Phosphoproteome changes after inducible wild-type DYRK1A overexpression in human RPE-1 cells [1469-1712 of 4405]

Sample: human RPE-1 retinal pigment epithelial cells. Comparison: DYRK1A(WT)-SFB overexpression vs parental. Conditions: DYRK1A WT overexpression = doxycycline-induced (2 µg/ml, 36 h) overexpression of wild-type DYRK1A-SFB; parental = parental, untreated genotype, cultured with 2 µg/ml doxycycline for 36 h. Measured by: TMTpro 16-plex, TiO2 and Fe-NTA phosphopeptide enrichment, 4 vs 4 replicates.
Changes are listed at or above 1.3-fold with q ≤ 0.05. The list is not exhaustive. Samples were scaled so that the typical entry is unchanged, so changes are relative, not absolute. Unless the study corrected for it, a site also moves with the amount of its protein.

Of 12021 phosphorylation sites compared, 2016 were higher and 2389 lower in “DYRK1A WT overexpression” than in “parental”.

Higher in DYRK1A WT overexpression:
- C7orf43 T272 Trafficking protein particle complex subunit 14 [B3KNS5]	1.9-fold, 4/4 agree
- ICE1 S1697 Little elongation complex subunit 1 [Q9Y2F5]	1.9-fold, 4/4 agree
- MAD2L1BP S102 MAD2L1-binding protein [Q15013]	1.9-fold, 4/4 agree
- TNS2 S832 Tensin-2 [Q63HR2]	1.9-fold, 4/4 agree
- LRP10 S576 Low-density lipoprotein receptor-related protein 10 [Q7Z4F1]	1.9-fold, 4/4 agree
- ERBB2 S1083 Receptor protein-tyrosine kinase [P04626]	1.9-fold, 4/4 agree
- MET S988 Hepatocyte growth factor receptor [P08581]	1.9-fold, 4/4 agree
- GNG12 S7 Guanine nucleotide-binding protein G(I)/G(S)/G(O) subunit gamma-12 [Q9UBI6]	1.9-fold, 4/4 agree
- PKP4 S314 Plakophilin-4 [Q99569]	1.9-fold, 4/4 agree
- WFS1 S235 Wolframin [O76024]	1.9-fold, 4/4 agree
- TMEM184B S403 Transmembrane protein 184B [Q9Y519]	1.9-fold, 4/4 agree
- TREX1 S167 Three-prime repair exonuclease 1 [Q9NSU2]	1.9-fold, 4/4 agree
- RFTN1 S241 Raftlin [Q14699]	1.9-fold, 4/4 agree
- CTNND1 S349 Catenin delta-1 [O60716]	1.9-fold, 4/4 agree
- MTA1 S449 Metastasis-associated protein MTA1 [Q13330]	1.9-fold, 4/4 agree
- ARHGEF12 S637 Rho guanine nucleotide exchange factor 12 [Q9NZN5]	1.9-fold, 4/4 agree
- TRAPPC11 S71 Trafficking protein particle complex subunit 11 [Q7Z392]	1.9-fold, 4/4 agree
- SLC4A7 T1167 Sodium bicarbonate cotransporter 3 [Q9Y6M7]	1.9-fold, 4/4 agree
- GRIPAP1 S692 GRIP1-associated protein 1 [Q4V328]	1.9-fold, 4/4 agree
- SCAMP3 S76 Secretory carrier-associated membrane protein 3 [O14828]	1.9-fold, 4/4 agree
- MRPL43 S98 and/or T99 39S ribosomal protein L43, mitochondrial [Q8N983]	1.9-fold, 4/4 agree
- BICC1 S766 Protein bicaudal C homolog 1 [Q9H694]	1.9-fold, 4/4 agree
- FAM83H S925 Protein FAM83H [Q6ZRV2]	1.9-fold, 4/4 agree
- DIP2B S255 Disco-interacting protein 2 homolog B [Q9P265]	1.9-fold, 4/4 agree
- AHDC1 S1476 Transcription factor Gibbin [Q5TGY3]	1.9-fold, 4/4 agree
- CIC T1613 Protein capicua homolog [Q96RK0]	1.9-fold, 4/4 agree
- GPRC5C S383 G-protein coupled receptor family C group 5 member C [Q9NQ84]	1.9-fold, 4/4 agree
- PHC2 S751 Polyhomeotic-like protein 2 [Q8IXK0]	1.9-fold, 4/4 agree
- HMOX2 S2 Heme oxygenase 2 [P30519]	1.9-fold, 4/4 agree
- SSR1 S268 Translocon-associated protein subunit alpha [P43307]	1.9-fold, 4/4 agree
- MARCKSL1 T14 MARCKS-related protein [P49006]	1.9-fold, 4/4 agree
- USP24 S2604 Ubiquitin carboxyl-terminal hydrolase 24 [Q9UPU5]	1.9-fold, 4/4 agree
- CCDC6 S244 Coiled-coil domain-containing protein 6 [Q16204]	1.9-fold, 4/4 agree
- RRBP1 S1403 Ribosome-binding protein 1 [Q9P2E9]	1.9-fold, 4/4 agree
- MAP1A S2235 Microtubule-associated protein 1A [P78559]	1.9-fold, 3/3 agree
- USP34 T3383 Ubiquitin carboxyl-terminal hydrolase 34 [Q70CQ2]	1.9-fold, 4/4 agree
- SF3B2 S307 Splicing factor 3B subunit 2 [Q13435]	1.9-fold, 4/4 agree
- KCNMA1 S736 [H0Y5Z6]	1.9-fold, 4/4 agree
- FLNA S968 Filamin-A [P21333]	1.9-fold, 4/4 agree
- ADAM19 S802 Disintegrin and metalloproteinase domain-containing protein 19 [Q9H013]	1.9-fold, 4/4 agree
- LIMCH1 S231 LIM and calponin homology domains-containing protein 1 [Q9UPQ0]	1.9-fold, 4/4 agree
- ATP13A3 S817 Polyamine-transporting ATPase 13A3 [Q9H7F0]	1.9-fold, 4/4 agree
- LIMA1 S365 LIM domain and actin-binding protein 1 [Q9UHB6]	1.9-fold, 4/4 agree
- TAPBPL S53 Tapasin-related protein [Q9BX59]	1.9-fold, 4/4 agree
- TSC1 S505 Hamartin [Q92574]	1.9-fold, 4/4 agree
- TBC1D10A S497 TBC1 domain family member 10A [Q9BXI6]	1.8-fold, 4/4 agree
- SRRM2 S778 Serine/arginine repetitive matrix protein 2 [Q9UQ35]	1.8-fold, 4/4 agree
- CRIM1 T1035 Cysteine-rich motor neuron 1 protein [Q9NZV1]	1.8-fold, 4/4 agree
- PTPRM S824 Protein-tyrosine-phosphatase [P28827]	1.8-fold, 4/4 agree
- SCARF2 S653 Scavenger receptor class F member 2 [A0A096LNX8]	1.8-fold, 4/4 agree
- OSBPL8 S807 Oxysterol-binding protein-related protein 8 [Q9BZF1]	1.8-fold, 4/4 agree
- GPRC5C T423 G-protein coupled receptor family C group 5 member C [Q9NQ84]	1.8-fold, 4/4 agree
- CDK12 S249 Cyclin-dependent kinase 12 [Q9NYV4]	1.8-fold, 4/4 agree
- MRC2 S1470 C-type mannose receptor 2 [Q9UBG0]	1.8-fold, 4/4 agree
- LRCH2 T634 Leucine-rich repeat and calponin homology domain-containing protein 2 [Q5VUJ6]	1.8-fold, 4/4 agree
- ADCY9 S706 Adenylate cyclase type 9 [O60503]	1.8-fold, 4/4 agree
- EPHA2 S570 Ephrin type-A receptor 2 [P29317]	1.8-fold, 4/4 agree
- GRAMD1A T277 GRAM domain-containing protein 1A [Q96CP6]	1.8-fold, 4/4 agree
- FHL3 S2 Four and a half LIM domains protein 3 [Q13643]	1.8-fold, 4/4 agree
- HEG1 S515 Protein HEG homolog 1 [Q9ULI3]	1.8-fold, 4/4 agree
- TEX2 S272 Testis-expressed protein 2 [Q8IWB9]	1.8-fold, 4/4 agree
- C1QA S76 Complement C1q subcomponent subunit A [P02745]	1.8-fold, 4/4 agree
- MAP1A S2022 Microtubule-associated protein 1A [P78559]	1.8-fold, 4/4 agree
- HECTD4 T2077 Probable E3 ubiquitin-protein ligase HECTD4 [Q9Y4D8]	1.8-fold, 4/4 agree
- EI24 S56 Etoposide-induced protein 2.4 homolog [O14681]	1.8-fold, 4/4 agree
- MACF1 S3927 Microtubule-actin cross-linking factor 1, isoforms 1/2/3/4/5 [Q9UPN3]	1.8-fold, 4/4 agree
- AHNAK2 S1172 Protein AHNAK2 [Q8IVF2]	1.8-fold, 4/4 agree
- CDC42BPA T992 Non-specific serine/threonine protein kinase [Q5VT25]	1.8-fold, 4/4 agree
- LUZP1 S956 Leucine zipper protein 1 [Q86V48]	1.8-fold, 4/4 agree
- DVL3 S125 Segment polarity protein dishevelled homolog DVL-3 [Q92997]	1.8-fold, 4/4 agree
- EIF4G2 T506 Eukaryotic translation initiation factor 4 gamma 2 [P78344]	1.8-fold, 4/4 agree
- GLCCI1 S406 Glucocorticoid-induced transcript 1 protein [Q86VQ1]	1.8-fold, 4/4 agree
- CLN3 T19 Battenin [Q13286]	1.8-fold, 4/4 agree
- ELFN2 T493 Protein phosphatase 1 regulatory subunit 29 [Q5R3F8]	1.8-fold, 4/4 agree
- MTMR10 S751 Myotubularin-related protein 10 [Q9NXD2]	1.8-fold, 4/4 agree
- SEC31A S799 Protein transport protein Sec31A [O94979]	1.8-fold, 4/4 agree
- JUP S665 Junction plakoglobin [P14923]	1.8-fold, 4/4 agree
- RAB3GAP1 S664 Rab3 GTPase-activating protein catalytic subunit [Q15042]	1.8-fold, 4/4 agree
- MAP1A T504 Microtubule-associated protein 1A [P78559]	1.8-fold, 4/4 agree
- ZBTB47 T390 Zinc finger and BTB domain-containing protein 47 [Q9UFB7]	1.8-fold, 4/4 agree
- SPRED2 S206 Sprouty-related, EVH1 domain-containing protein 2 [Q7Z698]	1.8-fold, 4/4 agree
- TNS2 S931 Tensin-2 [Q63HR2]	1.8-fold, 4/4 agree
- SLC6A17 T722 Sodium-dependent neutral amino acid transporter SLC6A17 [Q9H1V8]	1.8-fold, 4/4 agree
- TNIK S680 TRAF2 and NCK-interacting protein kinase [Q9UKE5]	1.8-fold, 4/4 agree
- CCPG1 S186 Cell cycle progression protein 1 [Q9ULG6]	1.8-fold, 4/4 agree
- DAAM2 S656 Disheveled-associated activator of morphogenesis 2 [Q86T65]	1.8-fold, 4/4 agree
- PIP5K1A S71 Phosphatidylinositol 4-phosphate 5-kinase type-1 alpha [Q99755]	1.8-fold, 4/4 agree
- TOMM22 S15 Mitochondrial import receptor subunit TOM22 homolog [Q9NS69]	1.8-fold, 4/4 agree
- HECTD4 T2080 Probable E3 ubiquitin-protein ligase HECTD4 [Q9Y4D8]	1.8-fold, 4/4 agree
- PDXDC1 S779 Pyridoxal-dependent decarboxylase domain-containing protein 1 [Q6P996]	1.8-fold, 4/4 agree
- PLEC S4384 and/or S4385 Plectin [Q15149]	1.8-fold, 4/4 agree
- MAP1A S1029 Microtubule-associated protein 1A [P78559]	1.8-fold, 4/4 agree
- NMD3 S468 60S ribosomal export protein NMD3 [Q96D46]	1.8-fold, 4/4 agree
- TRPS1 S1066 Zinc finger transcription factor Trps1 [Q9UHF7]	1.8-fold, 4/4 agree
- MYLK S947 Myosin light chain kinase, smooth muscle [Q15746]	1.8-fold, 4/4 agree
- CHIC1 S77 Cysteine-rich hydrophobic domain-containing protein 1 [Q5VXU3]	1.8-fold, 4/4 agree
- ZBTB34 S463 Zinc finger and BTB domain-containing protein 34 [Q8NCN2]	1.8-fold, 4/4 agree
- TP53BP1 S1094 TP53-binding protein 1 [Q12888]	1.8-fold, 4/4 agree
- SLC9A1 S785 Sodium/hydrogen exchanger 1 [P19634]	1.8-fold, 4/4 agree
- CSF1 S533 Macrophage colony-stimulating factor 1 [P09603]	1.8-fold, 4/4 agree
- DBN1 S381 Drebrin [Q16643]	1.8-fold, 4/4 agree
- EIF2S2 S67 Eukaryotic translation initiation factor 2 subunit 2 [P20042]	1.8-fold, 4/4 agree
- FTSJ3 S584 pre-rRNA 2'-O-ribose RNA methyltransferase FTSJ3 [Q8IY81]	1.8-fold, 4/4 agree
- IGF2BP2 S164 Insulin-like growth factor 2 mRNA-binding protein 2 [Q9Y6M1]	1.8-fold, 4/4 agree
- PSMA5 S56 Proteasome subunit alpha type-5 [P28066]	1.8-fold, 4/4 agree
- RFTN1 S555 Raftlin [Q14699]	1.8-fold, 4/4 agree
- KIAA0226 S410 Run domain Beclin-1 interacting and cysteine-rich containing protein [E9PEM3]	1.8-fold, 4/4 agree
- GPR176 S358 G-protein coupled receptor 176 [Q14439]	1.8-fold, 4/4 agree
- PAK2 S55 Serine/threonine-protein kinase PAK 2 [Q13177]	1.8-fold, 4/4 agree
- MPZL1 S219 Myelin protein zero-like protein 1 [O95297]	1.8-fold, 4/4 agree
- PI4K2A S462 Phosphatidylinositol 4-kinase type 2-alpha [Q9BTU6]	1.8-fold, 4/4 agree
- DOCK7 S888 Dedicator of cytokinesis protein 7 [Q96N67]	1.8-fold, 4/4 agree
- NDEL1 S198 Nuclear distribution protein nudE-like 1 [Q9GZM8]	1.8-fold, 4/4 agree
- KRT8 S13 Keratin, type II cytoskeletal 8 [P05787]	1.8-fold, 4/4 agree
- SYNGR2 S3 Synaptogyrin-2 [O43760]	1.8-fold, 4/4 agree
- PGAM5 S80 Serine/threonine-protein phosphatase PGAM5, mitochondrial [Q96HS1]	1.8-fold, 4/4 agree
- BIRC6 S105 Baculoviral IAP repeat-containing protein 6 [Q9NR09]	1.8-fold, 4/4 agree
- EXOC8 S19 Exocyst complex component 8 [Q8IYI6]	1.8-fold, 4/4 agree
- FAM171A1 S422 Protein FAM171A1 [Q5VUB5]	1.8-fold, 4/4 agree
- SRRM1 S450 Serine/arginine repetitive matrix protein 1 [Q8IYB3]	1.8-fold, 4/4 agree
- MAP3K11 S740 Mitogen-activated protein kinase kinase kinase 11 [Q16584]	1.8-fold, 4/4 agree
- VCL T672 Vinculin [P18206]	1.8-fold, 4/4 agree

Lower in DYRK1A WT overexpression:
- TICRR S292 Treslin [Q7Z2Z1]	2.3-fold, 4/4 agree
- CLIP2 S294 CAP-Gly domain-containing linker protein 2 [Q9UDT6]	2.3-fold, 4/4 agree
- PARN S557 Poly(A)-specific ribonuclease PARN [O95453]	2.3-fold, 4/4 agree
- MSH6 S227 DNA mismatch repair protein Msh6 [P52701]	2.3-fold, 4/4 agree
- JUN S58 Transcription factor Jun [P05412]	2.3-fold, 4/4 agree
- ZNF638 S299 Zinc finger protein 638 [Q14966]	2.3-fold, 4/4 agree
- C17orf49 S36 Chromatin complexes subunit BAP18 [F8W038]	2.3-fold, 4/4 agree
- LMNB1 S393 Lamin-B1 [P20700]	2.3-fold, 4/4 agree
- HDAC2 S4 Histone deacetylase 2 [Q92769]	2.3-fold, 4/4 agree
- VIM S55 Vimentin [P08670]	2.3-fold, 4/4 agree
- A0A1P0AZG4 S1096	2.3-fold, 4/4 agree
- BRIP1 S1032 Fanconi anemia group J protein [Q9BX63]	2.3-fold, 4/4 agree
- CHAF1A S255 Chromatin assembly factor 1 subunit A [Q13111]	2.3-fold, 4/4 agree
- MKI67 T1923 Proliferation marker protein Ki-67 [P46013]	2.3-fold, 4/4 agree
- DNAJB1 S149 DnaJ homolog subfamily B member 1 [P25685]	2.3-fold, 4/4 agree
- ZNF775 S71 Zinc finger protein 775 [Q96BV0]	2.3-fold, 4/4 agree
- HNRNPA3 S14 Heterogeneous nuclear ribonucleoprotein A3 [P51991]	2.3-fold, 4/4 agree
- FMNL1 S279 Formin-like protein 1 [A0A0A0MR62]	2.3-fold, 4/4 agree
- CHAF1A S141 Chromatin assembly factor 1 subunit A [Q13111]	2.3-fold, 3/3 agree
- CEP89 S144 Centrosomal protein of 89 kDa [Q96ST8]	2.3-fold, 4/4 agree
- ANKLE2 S259 Ankyrin repeat and LEM domain-containing protein 2 [Q86XL3]	2.3-fold, 4/4 agree
- NUP98 T1022 Nuclear pore complex protein Nup98-Nup96 [P52948]	2.3-fold, 4/4 agree
- SMC4 S50 Structural maintenance of chromosomes protein 4 [Q9NTJ3]	2.3-fold, 4/4 agree
- HIRIP3 S159 HIRA-interacting protein 3 [Q9BW71]	2.3-fold, 4/4 agree
- DDX17 S601 Probable ATP-dependent RNA helicase DDX17 [A0A1W2PQ51]	2.3-fold, 4/4 agree
- MCM2 S139 DNA replication licensing factor MCM2 [P49736]	2.3-fold, 4/4 agree
- POM121 S2 Nuclear envelope pore membrane protein POM 121 [Q96HA1]	2.3-fold, 4/4 agree
- ELAVL1 S202 ELAV-like protein 1 [Q15717]	2.3-fold, 4/4 agree
- EMSY S238 BRCA2-interacting transcriptional repressor EMSY [Q7Z589]	2.3-fold, 4/4 agree
- PLCL2 S17 Inactive phospholipase C-like protein 2 [Q9UPR0]	2.3-fold, 4/4 agree
- TPD52L2 S12 Tumor protein D54 [O43399]	2.3-fold, 4/4 agree
- RBL1 S964 Retinoblastoma-like protein 1 [P28749]	2.3-fold, 4/4 agree
- TAF1D S138 TATA box-binding protein-associated factor RNA polymerase I subunit D [Q9H5J8]	2.3-fold, 4/4 agree
- DCTN6 T186 Dynactin subunit 6 [O00399]	2.3-fold, 4/4 agree
- GBF1 S1790 Golgi-specific brefeldin A-resistance guanine nucleotide exchange factor 1 [Q92538]	2.3-fold, 4/4 agree
- RIF1 S2393 Telomere-associated protein RIF1 [Q5UIP0]	2.3-fold, 4/4 agree
- CENPF S2900 Centromere protein F [P49454]	2.3-fold, 4/4 agree
- TOP2A S1247 DNA topoisomerase 2-alpha [P11388]	2.3-fold, 4/4 agree
- NCL T76 Nucleolin [P19338]	2.3-fold, 4/4 agree
- CEP41 S333 Centrosomal protein of 41 kDa [Q9BYV8]	2.3-fold, 4/4 agree
- TRAF1 S66 TNF receptor-associated factor 1 [Q13077]	2.2-fold, 4/4 agree
- GLIS1 S464 Zinc finger protein GLIS1 [Q8NBF1]	2.2-fold, 4/4 agree
- UCKL1 S56 Uridine-cytidine kinase-like 1 [Q9NWZ5]	2.2-fold, 4/4 agree
- CDCA2 S756 Cell division cycle-associated protein 2 [Q69YH5]	2.2-fold, 4/4 agree
- TRUB1 S11 Pseudouridylate synthase TRUB1 [Q8WWH5]	2.2-fold, 4/4 agree
- NELFA T157 Negative elongation factor A [Q9H3P2]	2.2-fold, 4/4 agree
- DDX5 S520 Probable ATP-dependent RNA helicase DDX5 [P17844]	2.2-fold, 4/4 agree
- FNBP4 S427 Formin-binding protein 4 [Q8N3X1]	2.2-fold, 2/2 agree
- SYNE2 T6365 Nesprin-2 [Q8WXH0]	2.2-fold, 4/4 agree
- SAMD1 S161 Sterile alpha motif domain-containing protein 1 [Q6SPF0]	2.2-fold, 4/4 agree
- ARL6IP6 T19 ADP-ribosylation factor-like protein 6-interacting protein 6 [Q8N6S5]	2.2-fold, 4/4 agree
- SMC1A S956 Structural maintenance of chromosomes protein 1A [Q14683]	2.2-fold, 4/4 agree
- BAZ1B S1468 Tyrosine-protein kinase BAZ1B [Q9UIG0]	2.2-fold, 4/4 agree
- KLF3 S78 Krueppel-like factor 3 [P57682]	2.2-fold, 4/4 agree
- AHNAK S3362 Neuroblast differentiation-associated protein AHNAK [Q09666]	2.2-fold, 4/4 agree
- PHIP S1315 PH-interacting protein [Q8WWQ0]	2.2-fold, 4/4 agree
- KAT7 T104 Histone acetyltransferase KAT7 [O95251]	2.2-fold, 4/4 agree
- VGLL4 S54 Transcription cofactor vestigial-like protein 4 [Q14135]	2.2-fold, 4/4 agree
- MSL1 T396 Male-specific lethal 1 homolog [Q68DK7]	2.2-fold, 4/4 agree
- SH3BP4 S637 SH3 domain-binding protein 4 [Q9P0V3]	2.2-fold, 4/4 agree
- VIM S56 Vimentin [P08670]	2.2-fold, 4/4 agree
- SUPT16H S1013 FACT complex subunit SPT16 [Q9Y5B9]	2.2-fold, 4/4 agree
- EPB41L3 T469 Band 4.1-like protein 3 [Q9Y2J2]	2.2-fold, 4/4 agree
- YAP1 S400 Transcriptional coactivator YAP1 [P46937]	2.2-fold, 4/4 agree
- UIMC1 S29 BRCA1-A complex subunit RAP80 [Q96RL1]	2.2-fold, 4/4 agree
- FBF1 S142 Fas-binding factor 1 [Q8TES7]	2.2-fold, 4/4 agree
- MKI67 T1111 Proliferation marker protein Ki-67 [P46013]	2.2-fold, 4/4 agree
- MSH6 S43 DNA mismatch repair protein Msh6 [P52701]	2.2-fold, 4/4 agree
- CNTN3 S130 and/or S133 Contactin-3 [Q9P232]	2.2-fold, 4/4 agree
- KIF20A S532 Kinesin-like protein KIF20A [O95235]	2.2-fold, 4/4 agree
- KIF23 S867 Kinesin-like protein [Q02241]	2.2-fold, 4/4 agree
- SLCO4A1 S43 Solute carrier organic anion transporter family member 4A1 [Q96BD0]	2.2-fold, 4/4 agree
- MELK S505 Maternal embryonic leucine zipper kinase [Q14680]	2.2-fold, 4/4 agree
- TRMT1L T677 tRNA (guanine(27)-N(2))-dimethyltransferase [Q7Z2T5]	2.2-fold, 4/4 agree
- PHF2 S1056 Lysine-specific demethylase PHF2 [O75151]	2.2-fold, 4/4 agree
- HECTD2 S67 Probable E3 ubiquitin-protein ligase HECTD2 [Q5U5R9]	2.2-fold, 4/4 agree
- ATAD5 S311 ATPase family AAA domain-containing protein 5 [Q96QE3]	2.2-fold, 4/4 agree
- RNF168 S134 E3 ubiquitin-protein ligase RNF168 [Q8IYW5]	2.2-fold, 4/4 agree
- RSL1D1 S427 Ribosomal L1 domain-containing protein 1 [O76021]	2.2-fold, 4/4 agree
- RBM6 S1025 RNA-binding protein 6 [P78332]	2.2-fold, 4/4 agree
- PDS5B S1283 Sister chromatid cohesion protein PDS5 homolog B [Q9NTI5]	2.2-fold, 4/4 agree
- MIA2 S745 Melanoma inhibitory activity protein 2 [Q96PC5]	2.2-fold, 4/4 agree
- FAN1 S197 Fanconi-associated nuclease 1 [Q9Y2M0]	2.2-fold, 3/3 agree
- DCK S11 Deoxycytidine kinase [P27707]	2.2-fold, 4/4 agree
- TICRR S1057 Treslin [Q7Z2Z1]	2.2-fold, 4/4 agree
- DROSHA S807 Ribonuclease 3 [Q9NRR4]	2.2-fold, 4/4 agree
- NCAPD3 S1329 Condensin-2 complex subunit D3 [P42695]	2.2-fold, 4/4 agree
- RAI1 T1136 Retinoic acid-induced protein 1 [Q7Z5J4]	2.2-fold, 4/4 agree
- GAS2L1 T334 GAS2-like protein 1 [Q99501]	2.2-fold, 4/4 agree
- VGLL4 S52 Transcription cofactor vestigial-like protein 4 [Q14135]	2.2-fold, 4/4 agree
- NPM1 S254 Nucleophosmin [P06748]	2.2-fold, 4/4 agree
- CEP85 S623 Centrosomal protein of 85 kDa [Q6P2H3]	2.2-fold, 4/4 agree
- TPR T2137 Nucleoprotein TPR [P12270]	2.2-fold, 4/4 agree
- RPL14 S139 Large ribosomal subunit protein eL14 [P50914]	2.2-fold, 4/4 agree
- ZBTB21 S714 Zinc finger and BTB domain-containing protein 21 [Q9ULJ3]	2.2-fold, 4/4 agree
- TCF12 S333 Transcription factor 12 [Q99081]	2.2-fold, 4/4 agree
- JUN S243 Transcription factor Jun [P05412]	2.2-fold, 4/4 agree
- PBRM1 S1405 Protein polybromo-1 [Q86U86]	2.2-fold, 4/4 agree
- ARHGAP29 S1144 Rho GTPase-activating protein 29 [Q52LW3]	2.2-fold, 4/4 agree
- ANLN S302 Anillin [Q9NQW6]	2.2-fold, 4/4 agree
- HDAC7 S109 Histone deacetylase [Q8WUI4]	2.2-fold, 4/4 agree
- AHNAK S3360 Neuroblast differentiation-associated protein AHNAK [Q09666]	2.2-fold, 4/4 agree
- MATR3 S157 Matrin-3 [P43243]	2.2-fold, 4/4 agree
- LRRFIP1 S116 Leucine-rich repeat flightless-interacting protein 1 [Q32MZ4]	2.2-fold, 4/4 agree
- CENPF T154 Centromere protein F [P49454]	2.2-fold, 4/4 agree
- CCDC61 S473 Centrosomal protein CCDC61 [Q9Y6R9]	2.2-fold, 4/4 agree
- HNRNPA2B1 S236 Heterogeneous nuclear ribonucleoproteins A2/B1 [P22626]	2.2-fold, 4/4 agree
- AHNAK2 S4713 Protein AHNAK2 [Q8IVF2]	2.2-fold, 4/4 agree
- RGS12 S661 Regulator of G-protein signaling 12 [O14924]	2.2-fold, 3/3 agree
- IRF2BP2 S131 Interferon regulatory factor 2-binding protein 2 [Q7Z5L9]	2.2-fold, 4/4 agree
- RPL27A S68 60S ribosomal protein L27a [P46776]	2.2-fold, 4/4 agree
- KIF23 T927 Kinesin-like protein [Q02241]	2.2-fold, 4/4 agree
- PDS5B T1381 Sister chromatid cohesion protein PDS5 homolog B [Q9NTI5]	2.2-fold, 4/4 agree
- KMT2A S351 Histone-lysine N-methyltransferase 2A [Q03164]	2.2-fold, 4/4 agree
- LRRFIP1 S713 Leucine-rich repeat flightless-interacting protein 1 [Q32MZ4]	2.2-fold, 4/4 agree
- TOP1 S10 DNA topoisomerase 1 [P11387]	2.2-fold, 4/4 agree
- WDR62 S49 WD repeat-containing protein 62 [O43379]	2.2-fold, 4/4 agree
- HNRNPA0 S188 Heterogeneous nuclear ribonucleoprotein A0 [Q13151]	2.2-fold, 4/4 agree
- C19orf47 S124 Uncharacterized protein C19orf47 [Q8N9M1]	2.2-fold, 4/4 agree
- PARD6A S278 Partitioning defective 6 homolog alpha [Q9NPB6]	2.2-fold, 4/4 agree
- PLXNA2 S1630 Plexin-A2 [O75051]	2.2-fold, 4/4 agree
- RANBP2 S2276 E3 SUMO-protein ligase RanBP2 [P49792]	2.2-fold, 4/4 agree